# CSRP1 – Cysteine and glycine-rich protein 1, Equus caballus

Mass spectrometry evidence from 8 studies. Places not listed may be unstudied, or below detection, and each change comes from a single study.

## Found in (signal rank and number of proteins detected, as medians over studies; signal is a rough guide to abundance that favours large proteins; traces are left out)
- common digital extensor tendon | #110 of 3800 (1 study)
- deep digital flexor tendon | #130 of 3900 (1 study)
- superficial digital flexor tendon | #170 of 4600 (1 study)
- myofibroblasts | #150 of 3200 (1 study)
- endometrium | #190 of 2000 (1 study)
- articular cartilage | #330 of 3000 (1 study)
- right atrium | #560 of 3900 (2 studies, 530 to 590)
- left atrium | #510 of 3100 (3 studies, 210 to 680)
- right ventricle | #700 of 4600 (1 study)
- left ventricle | #890 of 3600 (2 studies, 880 to 890)
- dental pulp | #460 of 880 (1 study)

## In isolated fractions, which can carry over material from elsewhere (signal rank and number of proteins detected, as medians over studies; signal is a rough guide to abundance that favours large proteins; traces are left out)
- myofibroblasts, culture medium | #84 of 610 (1 study)
- co-culture, culture medium | #120 of 600 (1 study)

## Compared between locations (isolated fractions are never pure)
- superficial digital flexor tendon vs common digital extensor tendon, in Equus caballus: 1.6x lower (n=19)